## CELE_Y53G8AL.2 (NADH dehydrogenase [ubiquinone] 1 alpha subcomplex subunit 9, mitochondrial), Caenorhabditis elegans

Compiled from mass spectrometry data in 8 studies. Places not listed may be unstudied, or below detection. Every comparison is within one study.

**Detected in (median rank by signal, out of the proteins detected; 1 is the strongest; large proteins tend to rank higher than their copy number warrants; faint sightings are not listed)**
- whole body | #530 of 5100 (3 studies, 380 to 700)
- larva | #530 of 3300 (1 study)
- dauer larva | #540 of 3100 (1 study)
- whole organism | #640 of 4100 (2 studies, 470 to 800)
- young adult | #890 of 3200 (2 studies, 660 to 1100)

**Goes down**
- day 5 vs day 1 of adulthood, wild type — whole adult C. elegans worms — 2.6× (n=4)
- day 15 vs day 1 of adulthood, wild type — whole adult C. elegans worms — 2.6× (n=4)